Ubiquitin associated protein 2 like (UBAP2L), Chlorocebus sabaeus

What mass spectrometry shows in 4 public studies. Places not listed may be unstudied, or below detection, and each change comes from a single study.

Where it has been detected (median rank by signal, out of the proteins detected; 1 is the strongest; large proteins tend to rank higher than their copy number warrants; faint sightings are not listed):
• COS-7 cells; #1400 of 7900 (1 study)
• Vero E6 cells (Chlorocebus sabaeus with Severe acute respiratory syndrome coronavirus 2); #1600 of 5300 (2 studies, 1200 to 2100)
• Vero E6 cells; #2000 of 5100 (2 studies, 1300 to 2800)